## VIT_00s0415g00030 Heat shock 70 kDa protein, mitochondrial, Vitis vinifera

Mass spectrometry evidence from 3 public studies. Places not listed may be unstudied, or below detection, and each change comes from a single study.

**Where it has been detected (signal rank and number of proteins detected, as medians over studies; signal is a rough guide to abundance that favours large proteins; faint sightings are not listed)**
  leaf (Vitis vinifera with Grapevine red blotch virus)  #390 of 3000 (1 study)
  leaf  #410 of 2900 (1 study)
  berry mesocarp  #300 of 1400 (1 study)
  young leaf (Vitis vinifera with Grapevine red blotch virus)  #460 of 2400 (1 study)
  leaf petiole (Vitis vinifera with Grapevine red blotch virus)  #640 of 4000 (1 study)
  young leaf  #500 of 2400 (1 study)
  leaf petiole  #730 of 3900 (1 study)
  berry skin (Vitis vinifera with Vitis labrusca)  #560 of 820 (1 study)
  berry skin  #650 of 1000 (1 study)

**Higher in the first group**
  post-veraison vs veraison — berry mesocarp of Niagara Rosada grapevine — 1.5× (n=3)